Small molecules in pooled human urine by reversed-phase LC-MS, negative ionization

A pooled human urine reference material was precipitated with acetonitrile and analysed by reversed-phase liquid chromatography with high-resolution mass spectrometry in negative ion mode. The pool mixes urine from many donors, so diet- and drug-derived compounds appear alongside endogenous metabolites.

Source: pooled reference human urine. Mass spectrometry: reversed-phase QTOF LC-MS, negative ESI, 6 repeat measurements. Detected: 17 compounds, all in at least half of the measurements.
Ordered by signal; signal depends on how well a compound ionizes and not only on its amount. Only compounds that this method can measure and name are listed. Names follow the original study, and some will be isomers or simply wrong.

DHEA sulfate; Sebacic acid; Salicylic acid; Dimethylallyladenine; Cholesterol sulfate; N-Acetylleucine; N-Acetyltyrosine; Dodecanedioic acid; Vanillic acid; Stearic acid; Palmitic acid; m-Coumaric acid; Riboflavin; Indole-3-carboxylic acid; Caffeic acid; Biotin; 3,4-Dimethoxycinnamic acid.

Sulfated steroids, dicarboxylic acids such as sebacic and dodecanedioic acid, and plant-derived phenolic acids like vanillic and caffeic acid are prominent, consistent with urinary excretion of conjugates and dietary polyphenol breakdown products.